Fecal proteome of very-low-birth-weight preterm infants without necrotizing enterocolitis, 7 to 10 days before a matched case's diagnosis (1 to 304 of 609)

Daily stool was collected from very-low-birth-weight preterm infants in a neonatal intensive care study looking for fecal signs that might predict necrotizing enterocolitis (NEC), an inflammatory, often necrotic disease of the premature gut. These samples come from infants who never developed NEC. Each was taken 7 to 10 days before the diagnosis date of a matched infant who did develop stage-3 NEC. Human proteins were measured by label-free data-independent mass spectrometry on the soluble fraction of the stool.

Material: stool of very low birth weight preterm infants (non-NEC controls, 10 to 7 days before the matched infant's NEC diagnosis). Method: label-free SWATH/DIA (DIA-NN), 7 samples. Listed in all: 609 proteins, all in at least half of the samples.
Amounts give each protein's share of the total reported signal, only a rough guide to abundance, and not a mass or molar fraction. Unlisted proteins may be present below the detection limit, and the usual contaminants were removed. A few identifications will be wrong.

LTF Lactotransferrin [P02788]  19%
IGKC Immunoglobulin kappa constant [P01834]  9.8%
CELA3A Chymotrypsin-like elastase family member 3A [P09093]  4.7%
FCGBP IgGFc-binding protein [Q9Y6R7]  4.2%
PIGR Polymeric immunoglobulin receptor [P01833]  4%
CLPS Colipase [P04118]  3.8%
JCHAIN Immunoglobulin J chain [P01591]  2.4%
IGHA1 Immunoglobulin heavy constant alpha 1 [P01876]  2.3%
ALB Albumin [P02768]  2.2%
CTRC Chymotrypsin-C [Q99895]  1.9%
SERPINA1 Alpha-1-antitrypsin [P01009]  1.9%
CLCA1 Calcium-activated chloride channel regulator 1 [A8K7I4]  1.8%
IGLL5/IGLC3 Immunoglobulin lambda-like polypeptide 5 [B9A064]  1.6%
IGLC3 Immunoglobulin lambda constant 3 [P0DOY3]  1.3%
IGHA2 Immunoglobulin heavy constant alpha 2 [P01877]  1.3%
ALPI Intestinal-type alkaline phosphatase [P09923]  1.2%
IGHG1 Immunoglobulin heavy constant gamma 1 [P01857]  1.2%
TTR Transthyretin [P02766]  1%
DMBT1 Scavenger receptor cysteine-rich domain-containing protein DMBT1 [Q9UGM3]  1%
ORM1 Alpha-1-acid glycoprotein 1 [P02763]  0.99%
ALPP/ALPI/ALPG Alkaline phosphatase, placental type [P05187]  0.98%
CELA3B Chymotrypsin-like elastase family member 3B [P08861]  0.9%
ANPEP Aminopeptidase N [P15144]  0.84%
LGALS3BP Galectin-3-binding protein [Q08380]  0.75%
CPA1 Carboxypeptidase A1 [P15085]  0.73%
DEFA1/DEFA3 Neutrophil defensin 1 [P59665]  0.73%
LGALS4 Galectin-4 [P56470]  0.69%
CEACAM5 Cell adhesion molecule CEACAM5 [P06731]  0.56%
IGHV4-39/IGHV4-34/IGHV4-38-2 Immunoglobulin heavy variable 4-39 [P01824]  0.44%
AMY1B/AMY1C/AMY1A Alpha-amylase 1B [P0DTE7]  0.44%
TFF2 Trefoil factor 2 [Q03403]  0.42%
MUC1 Mucin-1 [P15941]  0.42%
CDHR2 Cadherin-related family member 2 [Q9BYE9]  0.41%
MUC5AC Mucin-5AC [P98088]  0.41%
PRSS2 Trypsin-2 [P07478]  0.4%
OLFM4 Olfactomedin-4 [Q6UX06]  0.38%
ITLN1 Intelectin-1 [Q8WWA0]  0.38%
S100A9 Protein S100-A9 [P06702]  0.37%
SELENBP1 Methanethiol oxidase [Q13228]  0.37%
PSAP Prosaposin [P07602]  0.36%
SOD1 Superoxide dismutase [Cu-Zn] [P00441]  0.34%
IGKV3D-20/IGKV3-20 Immunoglobulin kappa variable 3D-20 [A0A0C4DH25]  0.34%
AMY2A/AMY2B Pancreatic alpha-amylase [P04746]  0.34%
DPP4 Dipeptidyl peptidase 4 [P27487]  0.33%
IGKV3-20 Immunoglobulin kappa variable 3-20 [P01619]  0.32%
CTRB2 Chymotrypsinogen B2 [Q6GPI1]  0.32%
IGKV3D-11/IGKV3-11 Immunoglobulin kappa variable 3D-11 [A0A0A0MRZ8]  0.3%
GP2 Pancreatic secretory granule membrane major glycoprotein GP2 [P55259]  0.29%
FTL Ferritin light chain [P02792]  0.29%
IGKV4-1 Immunoglobulin kappa variable 4-1 [P06312]  0.29%
SI Sucrase-isomaltase, intestinal [P14410]  0.28%
REG1A Lithostathine-1-alpha [P05451]  0.28%, found in 6 of 7
CEL Bile salt-activated lipase [P19835]  0.28%
PSCA Prostate stem cell antigen [O43653]  0.28%
IGHM Immunoglobulin heavy constant mu [P01871]  0.26%
MEP1A Meprin A subunit alpha [Q16819]  0.26%
FTH1 Ferritin heavy chain [P02794]  0.25%
APOD Apolipoprotein D [P05090]  0.25%
LAMP2 Lysosome-associated membrane glycoprotein 2 [P13473]  0.25%
AMY2B Alpha-amylase 2B [P19961]  0.24%
TFF3 Trefoil factor 3 [Q07654]  0.24%
SERPING1 Plasma protease C1 inhibitor [P05155]  0.23%
CPB1 Carboxypeptidase B [P15086]  0.21%
AZGP1 Zinc-alpha-2-glycoprotein [P25311]  0.21%
GNS N-acetylglucosamine-6-sulfatase [P15586]  0.21%
PLA2G1B Phospholipase A2 [P04054]  0.2%
ZG16 Zymogen granule membrane protein 16 [O60844]  0.18%
PRTN3 Myeloblastin [P24158]  0.18%
BTN1A1 Butyrophilin subfamily 1 member A1 [Q13410]  0.17%
IGLC7/IGLL5/IGLC3 Immunoglobulin lambda constant 7 [A0M8Q6]  0.17%
MME Neprilysin [P08473]  0.17%
MUC2 Mucin-2 [Q02817]  0.16%
PNLIP Pancreatic triacylglycerol lipase [P16233]  0.15%
MUC4 Mucin-4 [Q99102]  0.15%
SERPINA3 Alpha-1-antichymotrypsin [P01011]  0.15%
ENPP7 Ectonucleotide pyrophosphatase/phosphodiesterase family member 7 [Q6UWV6]  0.15%
LCT Lactase/phlorizin hydrolase [P09848]  0.15%
S100A8 Protein S100-A8 [P05109]  0.14%
CEACAM7 Cell adhesion molecule CEACAM7 [Q14002]  0.14%
XPNPEP2 Xaa-Pro aminopeptidase 2 [O43895]  0.13%
CTSD Cathepsin D [P07339]  0.13%
APCS Serum amyloid P-component [P02743]  0.13%
AZU1 Azurocidin [P20160]  0.13%
TFF1 Trefoil factor 1 [P04155]  0.13%
IGLV1-51 Immunoglobulin lambda variable 1-51 [P01701]  0.13%
GAPDH Glyceraldehyde-3-phosphate dehydrogenase [P04406]  0.13%
CA1 Carbonic anhydrase 1 [P00915]  0.12%
ZG16B Pancreatic adenocarcinoma up-regulated factor [Q96DA0]  0.12%
CELA2A Chymotrypsin-like elastase family member 2A [P08217]  0.12%
CDHR5 Cadherin-related family member 5 [Q9HBB8]  0.12%
NPC2 NPC intracellular cholesterol transporter 2 [P61916]  0.12%
IGHV3-7 Immunoglobulin heavy variable 3-7 [P01780]  0.12%
CALM1/CALM2/CALM3 Calmodulin-1 [P0DP23]  0.11%
PRSS1 Serine protease 1 [P07477]  0.11%
FGA Fibrinogen alpha chain [P02671]  0.11%
IGLV1-47 Immunoglobulin lambda variable 1-47 [P01700]  0.11%
A2M Alpha-2-macroglobulin [P01023]  0.11%
LALBA Alpha-lactalbumin [P00709]  0.11%
MPO Myeloperoxidase [P05164]  0.1%
SMPDL3B Acid sphingomyelinase-like phosphodiesterase 3b [Q92485]  0.1%
CDH1 Cadherin-1 [P12830]  0.1%
MFGE8 Lactadherin [Q08431]  0.1%
MUC13 Mucin-13 [Q9H3R2]  0.094%
ACTBL2 Beta-actin-like protein 2 [Q562R1]  0.092%
CP Ceruloplasmin [P00450]  0.092%
SH3GL3 Endophilin-A3 [Q99963]  0.09%
CPA2 Carboxypeptidase A2 [P48052]  0.088%
GAA Lysosomal alpha-glucosidase [P10253]  0.087%
XDH Xanthine dehydrogenase/oxidase [P47989]  0.087%
ORM2 Alpha-1-acid glycoprotein 2 [P19652]  0.085%
DEFA5 Defensin alpha 5 [Q01523]  0.083%
SFTPB Pulmonary surfactant-associated protein B [P07988]  0.082%
VTN Vitronectin [P04004]  0.079%
LAP3 Cytosol aminopeptidase [P28838]  0.079%
ACE2 Angiotensin-converting enzyme 2 [Q9BYF1]  0.078%
TNC Tenascin [P24821]  0.078%
DLST Dihydrolipoyllysine-residue succinyltransferase component of 2-oxoglutarate dehydrogenase complex, mitochondrial [P36957]  0.077%
DPEP1 Dipeptidase 1 [P16444]  0.076%
SERPINB1 Leukocyte elastase inhibitor [P30740]  0.075%
KRT8 Keratin, type II cytoskeletal 8 [P05787]  0.074%, found in 6 of 7
FGG Fibrinogen gamma chain [P02679]  0.073%, found in 6 of 7
CD63 CD63 antigen [P08962]  0.072%
LYZ Lysozyme C [P61626]  0.071%
IGHV2-70D Immunoglobulin heavy variable 2-70D [A0A0C4DH43]  0.071%
CTBS Di-N-acetylchitobiase [Q01459]  0.071%, found in 6 of 7
UBB/UBC/RPS27A/… Polyubiquitin-B [P0CG47]  0.07%
FABP1 Fatty acid-binding protein, liver [P07148]  0.07%
MUC5B Mucin-5B [Q9HC84]  0.069%
CPQ Carboxypeptidase Q [Q9Y646]  0.068%
TCN1 Transcobalamin-1 [P20061]  0.067%
CEACAM1 Cell adhesion molecule CEACAM1 [P13688]  0.066%
C3 Complement C3 [P01024]  0.065%
IGHV3-30/IGHV3-30-5 Immunoglobulin heavy variable 3-30 [P01768]  0.065%
IGKV1-5 Immunoglobulin kappa variable 1-5 [P01602]  0.061%
CUZD1 CUB and zona pellucida-like domain-containing protein 1 [Q86UP6]  0.061%
ACE Angiotensin-converting enzyme [P12821]  0.06%
ANXA4 Annexin A4 [P09525]  0.059%
VNN1 Pantetheinase [O95497]  0.059%
DHRS11 Dehydrogenase/reductase SDR family member 11 [Q6UWP2]  0.058%, found in 6 of 7
IGHV3-49 Immunoglobulin heavy variable 3-49 [A0A0A0MS15]  0.058%
SOD2 Superoxide dismutase [Mn], mitochondrial [P04179]  0.058%
GPX3 Glutathione peroxidase 3 [P22352]  0.057%
TPP1 Tripeptidyl-peptidase 1 [O14773]  0.057%, found in 6 of 7
IGKV3D-15 Immunoglobulin kappa variable 3D-15 [A0A087WSY6]  0.055%
IGHV6-1 Immunoglobulin heavy variable 6-1 [A0A0B4J1U7]  0.055%
CTSH Pro-cathepsin H [P09668]  0.055%
SERPINC1 Antithrombin-III [P01008]  0.054%
MUC6 Mucin-6 [Q6W4X9]  0.053%
CNDP2 Cytosolic non-specific dipeptidase [Q96KP4]  0.053%
IGHV5-51 Immunoglobulin heavy variable 5-51 [A0A0C4DH38]  0.051%
AGA N(4)-(beta-N-acetylglucosaminyl)-L-asparaginase [P20933]  0.051%
ANXA2 Annexin A2 [P07355]  0.051%
GGH Gamma-glutamyl hydrolase [Q92820]  0.05%
CTSB Cathepsin B [P07858]  0.05%
CLDN3 Claudin-3 [O15551]  0.049%
IGKV2D-24 Probable non-functional immunoglobulin kappa variable 2D-24 [A0A075B6R9]  0.048%
IGHV1-2 Immunoglobulin heavy variable 1-2 [P23083]  0.048%, found in 6 of 7
GRN Progranulin [P28799]  0.048%
IGKV2-30 Immunoglobulin kappa variable 2-30 [P06310]  0.047%
IGHV3-23 Immunoglobulin heavy variable 3-23 [P01764]  0.047%
IGHV3-74 Immunoglobulin heavy variable 3-74 [A0A0B4J1X5]  0.047%
TM9SF3 Transmembrane 9 superfamily member 3 [Q9HD45]  0.047%
ITGB4 Integrin beta-4 [P16144]  0.046%, found in 5 of 7
CBLIF Cobalamin binding intrinsic factor [P27352]  0.046%, found in 6 of 7
MGAM2 Probable maltase-glucoamylase 2 [Q2M2H8]  0.046%
ACTB Actin, cytoplasmic 1 [P60709]  0.046%, found in 4 of 7
HMGCS2 Hydroxymethylglutaryl-CoA synthase, mitochondrial [P54868]  0.046%, found in 5 of 7
MGAM Maltase-glucoamylase [O43451]  0.044%
DSP Desmoplakin [P15924]  0.044%
IGHV4-28 Immunoglobulin heavy variable 4-28 [A0A0C4DH34]  0.043%
THBS1 Thrombospondin-1 [P07996]  0.043%, found in 6 of 7
SMPDL3A Cyclic GMP-AMP phosphodiesterase SMPDL3A [Q92484]  0.043%
IGLL1 Immunoglobulin lambda-like polypeptide 1 [P15814]  0.042%
WFDC2 WAP four-disulfide core domain protein 2 [Q14508]  0.042%
SLC26A3 Chloride anion exchanger [P40879]  0.042%, found in 6 of 7
C4BPA C4b-binding protein alpha chain [P04003]  0.042%
LCN2 Neutrophil gelatinase-associated lipocalin [P80188]  0.041%
SLC3A1 Amino acid transporter heavy chain SLC3A1 [Q07837]  0.041%
IGLV7-46 Immunoglobulin lambda variable 7-46 [A0A075B6I9]  0.04%
PNLIPRP2 Pancreatic lipase-related protein 2 [P54317]  0.04%
TF Serotransferrin [P02787]  0.04%
GM2A Ganglioside GM2 activator [P17900]  0.04%, found in 6 of 7
POTEF/ACTB/ACTA2 POTE ankyrin domain family member F [A5A3E0]  0.039%
TTN Titin [Q8WZ42]  0.038%
NCSTN Nicastrin [Q92542]  0.038%
NHLRC3 NHL repeat-containing protein 3 [Q5JS37]  0.037%
HEXB Beta-hexosaminidase subunit beta [P07686]  0.036%, found in 6 of 7
PRSS8 Prostasin [Q16651]  0.036%
ASAH1 Acid ceramidase [Q13510]  0.036%
CTSC Dipeptidyl peptidase 1 [P53634]  0.036%
CA4 Carbonic anhydrase 4 [P22748]  0.035%
IGHG2 Immunoglobulin heavy constant gamma 2 [P01859]  0.035%
ZZEF1 Zinc finger ZZ-type and EF-hand domain-containing protein 1 [O43149]  0.035%
APP Amyloid-beta precursor protein [P05067]  0.035%
ST3GAL6 Type 2 lactosamine alpha-2,3-sialyltransferase [Q9Y274]  0.034%
IGLV8-61 Immunoglobulin lambda variable 8-61 [A0A075B6I0]  0.034%
HEXA Beta-hexosaminidase subunit alpha [P06865]  0.034%, found in 6 of 7
GLA Alpha-galactosidase A [P06280]  0.031%, found in 6 of 7
ATRN Attractin [O75882]  0.031%
TUBA1B Tubulin alpha-1B chain [P68363]  0.03%
CD36 Platelet glycoprotein 4 [P16671]  0.03%
MYO1A Unconventional myosin-Ia [Q9UBC5]  0.03%, found in 6 of 7
FN1 Fibronectin [P02751]  0.029%, found in 5 of 7
ANXA5 Annexin A5 [P08758]  0.029%
NAALADL1 Aminopeptidase NAALADL1 [Q9UQQ1]  0.029%
FGB Fibrinogen beta chain [P02675]  0.029%
IGLV3-25/IGLV3-27 Immunoglobulin lambda variable 3-25 [P01717]  0.028%
SIAE Sialate O-acetylesterase [Q9HAT2]  0.028%
FUCA1 Tissue alpha-L-fucosidase [P04066]  0.028%
F11R Junctional adhesion molecule A [Q9Y624]  0.027%, found in 6 of 7
CDH17 Cadherin-17 [Q12864]  0.027%, found in 5 of 7
HBG1/HBG2 Hemoglobin subunit gamma-1 [P69891]  0.027%
MELTF Melanotransferrin [P08582]  0.027%, found in 5 of 7
IGHV5-10-1 Immunoglobulin heavy variable 5-10-1 [A0A0J9YXX1]  0.027%, found in 6 of 7
GUSB Beta-glucuronidase [P08236]  0.026%
FOLH1 Glutamate carboxypeptidase 2 [Q04609]  0.026%
BST1 ADP-ribosyl cyclase/cyclic ADP-ribose hydrolase 2 [Q10588]  0.026%
A2ML1 Alpha-2-macroglobulin-like protein 1 [A8K2U0]  0.026%, found in 6 of 7
ITLN2 Intelectin-2 [Q8WWU7]  0.026%, found in 6 of 7
IGLV3-10 Immunoglobulin lambda variable 3-10 [A0A075B6K4]  0.025%
PRKCSH Glucosidase 2 subunit beta [P14314]  0.025%
ENPEP Glutamyl aminopeptidase [Q07075]  0.025%
MTTP Microsomal triglyceride transfer protein large subunit [P55157]  0.025%
UGT2B17 UDP-glucuronosyltransferase 2B17 [O75795]  0.025%
OAT Ornithine aminotransferase, mitochondrial [P04181]  0.025%, found in 6 of 7
IGHV3-9 Immunoglobulin heavy variable 3-9 [P01782]  0.025%
KLK1 Kallikrein-1 [P06870]  0.025%
SLC44A4 Choline transporter-like protein 4 [Q53GD3]  0.024%
MAN2B1 Lysosomal alpha-mannosidase [O00754]  0.024%
HLA-DRA HLA class II histocompatibility antigen, DR alpha chain [P01903]  0.024%
PCYOX1 Prenylcysteine oxidase 1 [Q9UHG3]  0.024%
CLTC Clathrin heavy chain 1 [Q00610]  0.023%, found in 6 of 7
SLC25A5 ADP/ATP translocase 2 [P05141]  0.023%, found in 6 of 7
FABP3 Fatty acid-binding protein, heart [P05413]  0.023%
IGKV1-6/IGKV1-17 Immunoglobulin kappa variable 1-6 [A0A0C4DH72]  0.023%
NAGA Alpha-N-acetylgalactosaminidase [P17050]  0.023%, found in 6 of 7
PTTG1IP Pituitary tumor-transforming gene 1 protein-interacting protein [P53801]  0.023%
IGLV3-21 Immunoglobulin lambda variable 3-21 [P80748]  0.022%
C4A/C4B Complement C4-A [P0C0L4]  0.022%, found in 5 of 7
IGHV3-72 Immunoglobulin heavy variable 3-72 [A0A0B4J1Y9]  0.022%
COL1A1 Collagen alpha-1(I) chain [P02452]  0.022%, found in 6 of 7
ANXA13 Annexin A13 [P27216]  0.022%
FOLR1 Folate receptor alpha [P15328]  0.022%
DPP7 Dipeptidyl peptidase 2 [Q9UHL4]  0.022%, found in 6 of 7
ADA Adenosine deaminase [P00813]  0.022%
APOB Apolipoprotein B-100 [P04114]  0.021%
IGKV2-28/IGKV2D-28 Immunoglobulin kappa variable 2-28 [A0A075B6P5]  0.021%
DNASE1 Deoxyribonuclease-1 [P24855]  0.021%, found in 5 of 7
NAGLU Alpha-N-acetylglucosaminidase [P54802]  0.021%
IGLV6-57 Immunoglobulin lambda variable 6-57 [P01721]  0.021%
QSOX1 Sulfhydryl oxidase 1 [O00391]  0.021%, found in 6 of 7
GLB1 Beta-galactosidase [P16278]  0.021%, found in 6 of 7
CTSS Cathepsin S [P25774]  0.02%
LPO Lactoperoxidase [P22079]  0.02%, found in 6 of 7
IGHV3-38 Probable non-functional immunoglobulin heavy variable 3-38 [A0A0C4DH36]  0.02%
ACY1 Aminoacylase-1 [Q03154]  0.02%
MUC17 Mucin-17 [Q685J3]  0.02%, found in 6 of 7
ARSA Arylsulfatase A [P15289]  0.019%
APOA1 Apolipoprotein A-I [P02647]  0.019%, found in 5 of 7
ENPP4 Bis(5'-adenosyl)-triphosphatase ENPP4 [Q9Y6X5]  0.019%
FUCA2 Plasma alpha-L-fucosidase [Q9BTY2]  0.019%, found in 6 of 7
MRC1 Macrophage mannose receptor 1 [P22897]  0.019%
MGST3 Glutathione S-transferase 3, mitochondrial [O14880]  0.019%, found in 6 of 7
BLMH Bleomycin hydrolase [Q13867]  0.019%
FLNB Filamin-B [O75369]  0.018%
H4C1 Histone H4 [P62805]  0.018%
MYO7B Unconventional myosin-VIIb [Q6PIF6]  0.018%, found in 6 of 7
EPCAM Epithelial cell adhesion molecule [P16422]  0.018%
EPDR1 Mammalian ependymin-related protein 1 [Q9UM22]  0.018%
CKMT1A Creatine kinase U-type, mitochondrial [P12532]  0.018%
IGLV1-40 Immunoglobulin lambda variable 1-40 [P01703]  0.018%
ATP1A1 Sodium/potassium-transporting ATPase subunit alpha-1 [P05023]  0.018%, found in 6 of 7
LXN Latexin [Q9BS40]  0.018%, found in 6 of 7
SERPINB6 Serpin B6 [P35237]  0.017%
CXADR Coxsackievirus and adenovirus receptor [P78310]  0.017%, found in 6 of 7
SHROOM3 Protein Shroom3 [Q8TF72]  0.017%
S100P Protein S100-P [P25815]  0.017%
ACADVL Very long-chain specific acyl-CoA dehydrogenase, mitochondrial [P49748]  0.017%, found in 6 of 7
IGLV3-19 Immunoglobulin lambda variable 3-19 [P01714]  0.017%
NPM1 Nucleophosmin [P06748]  0.017%
MEP1B Meprin A subunit beta [Q16820]  0.017%
CD59 CD59 glycoprotein [P13987]  0.017%
P4HB Protein disulfide-isomerase [P07237]  0.017%
SERPINF2 Alpha-2-antiplasmin [P08697]  0.016%
IGHV3-64D Immunoglobulin heavy variable 3-64D [A0A0J9YX35]  0.016%
APOA4 Apolipoprotein A-IV [P06727]  0.016%, found in 4 of 7
MUC3A Mucin-3A [Q02505]  0.016%
KRT18 Keratin, type I cytoskeletal 18 [P05783]  0.016%, found in 5 of 7
HSPA5 Endoplasmic reticulum chaperone BiP [P11021]  0.016%, found in 5 of 7
PLA2G2A Phospholipase A2, membrane associated [P14555]  0.016%, found in 6 of 7
ADAM9 Disintegrin and metalloproteinase domain-containing protein 9 [Q13443]  0.015%
MYOM1 Myomesin-1 [P52179]  0.015%, found in 4 of 7
ELANE Neutrophil elastase [P08246]  0.015%
PPP5C Serine/threonine-protein phosphatase 5 [P53041]  0.015%
LRG1 Leucine-rich alpha-2-glycoprotein [P02750]  0.015%, found in 4 of 7
SERPINA5 Plasma serine protease inhibitor [P05154]  0.015%
IGKV1D-13/IGKV1-13 Immunoglobulin kappa variable 1D-13 [A0A0B4J2D9]  0.014%, found in 6 of 7
ITGB1 Integrin beta-1 [P05556]  0.014%
LAMP1 Lysosome-associated membrane glycoprotein 1 [P11279]  0.014%
MANBA Beta-mannosidase [O00462]  0.014%
ANXA3 Annexin A3 [P12429]  0.014%, found in 6 of 7
RHOC Rho-related GTP-binding protein RhoC [P08134]  0.014%
NPTN Neuroplastin [Q9Y639]  0.014%
GALM Galactose mutarotase [Q96C23]  0.014%

Lactotransferrin leads the list, as expected where breast milk is a main source of fecal protein in young infants, and secretory IgA components (immunoglobulin kappa, J chain, IgA heavy chains and the polymeric immunoglobulin receptor) are also prominent. Pancreatic digestive enzymes such as elastase 3A/3B, colipase, chymotrypsin-C and carboxypeptidase A1 sit beside intestinal mucus and brush-border proteins like IgGFc-binding protein, CLCA1, intestinal alkaline phosphatase and aminopeptidase N. Albumin, alpha-1-antitrypsin and neutrophil defensins show that plasma and immune-cell proteins also reach the stool. Values are each protein's share of the summed protein intensity, not absolute amounts.